## Chlorocebus sabaeus STIM1, Stromal interaction molecule 1 [A0A0D9QW65]

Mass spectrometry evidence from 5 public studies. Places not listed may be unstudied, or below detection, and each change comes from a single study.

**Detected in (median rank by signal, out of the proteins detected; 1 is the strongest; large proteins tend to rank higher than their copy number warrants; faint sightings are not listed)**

Vero E6 cells: no. 1000 of 5100 (2 studies, 520 to 1600)
Vero E6 cells (Chlorocebus sabaeus with Severe acute respiratory syndrome coronavirus 2): no. 1100 of 4300 (4 studies, 900 to 1400)
COS-7 cells: no. 2500 of 7900 (1 study)